# kuk (Kugelkern, isoform A), Drosophila melanogaster

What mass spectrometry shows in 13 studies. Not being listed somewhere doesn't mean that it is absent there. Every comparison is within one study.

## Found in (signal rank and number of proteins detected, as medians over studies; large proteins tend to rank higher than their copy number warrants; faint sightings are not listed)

  S2R+ cells  #1300 of 4200 (1 study)
  flight muscle  #1400 of 2200 (1 study)
  head  #2400 of 5300 (3 studies, 1500 to 2600)
  prepupa  #3200 of 6900 (1 study)
  testis  #3200 of 5700 (1 study)
  larva  #3200 of 5000 (1 study)

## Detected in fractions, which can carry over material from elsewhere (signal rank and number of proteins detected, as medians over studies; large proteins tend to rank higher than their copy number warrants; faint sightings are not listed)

  S2 cells, lipid droplets  #160 of 4100 (1 study)
  embryo, nucleus  #500 of 3600 (1 study)
  L2-4 cells, soluble nuclear extract  #560 of 3800 (1 study)
  L2-4 cells, chromatin  #580 of 3400 (1 study)
  Kc167 cells, nucleus  #630 of 3600 (1 study)
  L2-4 cells, membranes  #1100 of 3900 (1 study)

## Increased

  indirect flight muscles of adult Drosophila melanogaster; salm knockdown vs wild type: 1.5x (n=2)

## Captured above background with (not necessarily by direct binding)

  anti-FLAG pull-downs from nuclear extracts of Drosophila melanogaster early embryos; FLAG-HA-dSetDB1 pull-down vs control pull-down: quantified only in dSetDB1 wild-type (n=3)

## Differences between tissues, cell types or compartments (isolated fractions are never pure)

  Drosophila melanogaster; jump muscle vs flight muscle: 1.9x higher (n=2)